**Gallus gallus ACOT11 Uncharacterized protein**

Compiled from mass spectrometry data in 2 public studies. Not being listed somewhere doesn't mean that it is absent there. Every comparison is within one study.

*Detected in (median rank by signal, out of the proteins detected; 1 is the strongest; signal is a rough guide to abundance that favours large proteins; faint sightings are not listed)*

* liver [#2600 of 5300 (1 study)]

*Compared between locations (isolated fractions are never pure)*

* migrasomes (collagen) vs cell body, in Gallus gallus embryo cells: 2.1-fold lower (n=3)
* migrasomes (trypsin) vs cell body, in Gallus gallus embryo cells: 2.1-fold lower (n=2)